Title: OST48 (Dolichyl-diphosphooligosaccharide--protein glycosyltransferase 48 kDa subunit) in Arabidopsis thaliana [Q944K2]

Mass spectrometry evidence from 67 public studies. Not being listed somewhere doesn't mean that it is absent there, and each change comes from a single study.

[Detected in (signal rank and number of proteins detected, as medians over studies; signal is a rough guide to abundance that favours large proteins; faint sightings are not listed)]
• cell suspension culture; no. 550 of 4800 (1 study)
• root; no. 620 of 5700 (6 studies, 310 to 860)
• rosette; no. 540 of 3800 (3 studies, 410 to 600)
• cultured cells; no. 550 of 3500 (3 studies, 430 to 730)
• leaf epidermis; no. 590 of 3700 (1 study)
• leaf trichomes; no. 300 of 940 (1 study)
• seed; no. 910 of 7800 (1 study)
• mature pollen; no. 680 of 3700 (1 study)
• leaf epidermis (Arabidopsis thaliana with Fusarium graminearum); no. 680 of 3600 (1 study)
• dry seed; no. 720 of 2800 (1 study)
• seedling; no. 910 of 3800 (19 studies, middle half 720 to 1300)
• leaf; no. 750 of 2600 (12 studies, middle half 680 to 960)
• whole plant; no. 1000 of 4600 (5 studies, 460 to 1400)
• shoot; no. 1100 of 4400 (5 studies, 710 to 1400)
• seedling (Arabidopsis thaliana with Actinacidiphila bryophytorum); no. 910 of 2400 (1 study)
• seedling (Arabidopsis thaliana with Actinacidiphila cocklensis); no. 920 of 2400 (1 study)
• embryo; no. 860 of 1900 (1 study)

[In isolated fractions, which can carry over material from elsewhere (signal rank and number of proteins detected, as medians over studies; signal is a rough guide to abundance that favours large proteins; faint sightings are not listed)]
• inflorescence, nuclei-enriched extract; no. 95 of 3200 (1 study)
• leaf, lipid droplets; no. 38 of 140 (1 study)
• chloroplasts; no. 310 of 3700 (1 study)
• root, plasma membrane; no. 360 of 4800 (1 study)
• leaf, Golgi apparatus; no. 140 of 730 (1 study)
• seed, polysomes; no. 550 of 5300 (1 study)
• leaf, membranes; no. 480 of 2000 (2 studies, 290 to 680)
• seed, monosomes; no. 860 of 6300 (1 study)
• leaf, thylakoid membranes; no. 510 of 2000 (1 study)
• leaf nuclei, nuclear extract; no. 450 of 1600 (1 study)

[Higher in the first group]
• leaves of Arabidopsis thaliana | amiNAA10 knockdown vs wild type | 1.6× (n=3)
• leaves of 28-day-old Arabidopsis thaliana plants | pNHP1 line vs wild type | 1.5× (n=3)
• leaves of 28-day-old Arabidopsis thaliana plants | pNHP2 line vs wild type | 1.6× (n=3)
• seedlings of Arabidopsis thaliana Col-0 | 150 mM NaCl for 2 days vs untreated, in Col-0 | 2.3× (n=3)

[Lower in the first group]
• Arabidopsis thaliana Col-0 plants | carbon starvation vs control with carbon | 1.5× (n=4)

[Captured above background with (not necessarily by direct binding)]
• GFP-trap pull-downs from rosette leaves of Arabidopsis thaliana 6 h after Pf0-1 avrRps4 infiltration | YFP-PAD4 pull-down vs YFP alone | 12× (n=4)
• GFP-trap pull-downs from rosette leaves of Arabidopsis thaliana 6 h after Pf0-1 avrRps4 infiltration | SAG101-YFP pull-down vs YFP alone | 6.4× (n=4)
• anti-GFP pull-downs from three-week-old Arabidopsis thaliana plants | SWP73B-YFP pull-down vs YFP-only control | 3.6× (n=6)
• anti-GFP pull-downs from three-week-old Arabidopsis thaliana plants | SWP73A-YFP pull-down vs YFP-only control | 4.6× (n=6)